## Rattus norvegicus Protein Mboat1 (Mboat1)

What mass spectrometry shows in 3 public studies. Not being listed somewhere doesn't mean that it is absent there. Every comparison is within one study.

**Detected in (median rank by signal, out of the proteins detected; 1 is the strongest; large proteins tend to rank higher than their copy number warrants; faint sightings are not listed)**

NR8383 cells: rank 2400 of 6000 (1 study)

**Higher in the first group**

bile acid diet (1% w/w, 10 days) vs control diet [colonic epithelial cells isolated from male Wistar Munich rats]: 1.3× (n=5)

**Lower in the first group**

3 days of differentiation vs undifferentiated myoblasts [membrane-enriched fraction of rat L6 myoblast cell line differentiated into myotubes]: 1.9× (n=3)
7-day myotubes vs undifferentiated myoblasts [membrane-enriched fraction of rat L6 myoblast cell line differentiated into myotubes]: 3.2× (n=3)